Oryza sativa LOC_Os03g63940 – Os03g0856400 protein

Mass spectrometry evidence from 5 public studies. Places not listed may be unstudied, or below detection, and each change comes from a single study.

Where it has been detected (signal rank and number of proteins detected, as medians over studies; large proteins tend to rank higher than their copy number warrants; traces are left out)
  anther: rank 580 of 1700 (1 study)
  leaf: rank 990 of 2200 (2 studies, 880 to 1100)
  leaf (Oryza sativa with Magnaporthe oryzae): rank 1000 of 2300 (1 study)
  shoot (Oryza sativa with Rhizoctonia solani): rank 2100 of 4300 (1 study)
  shoot: rank 2200 of 4300 (1 study)
  seedling: rank 2700 of 4200 (1 study)